== H/ACA ribonucleoprotein complex subunit 2-like protein (nhp2) in Danio rerio ==

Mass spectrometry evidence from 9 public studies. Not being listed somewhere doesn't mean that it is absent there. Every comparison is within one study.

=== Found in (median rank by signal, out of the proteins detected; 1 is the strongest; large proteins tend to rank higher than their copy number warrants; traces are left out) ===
brain: no. 320 of 800 (1 study)
embryo: no. 1400 of 7700 (1 study)
liver: no. 1200 of 5200 (1 study)
larva: no. 1200 of 3700 (2 studies, 600 to 1700)
PAC2 cells: no. 1600 of 6400 (1 study)
endothelial cells: no. 1000 of 2000 (1 study)
larval trunk: no. 2800 of 5700 (1 study)
ventricle: no. 3300 of 5000 (1 study)
atrium: no. 3500 of 5300 (1 study)

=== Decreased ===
day 28 (late stationary phase) vs day 4 (early exponential phase) [zebrafish PAC2 embryonic cell line cultured cells]: 1.6-fold (n=3)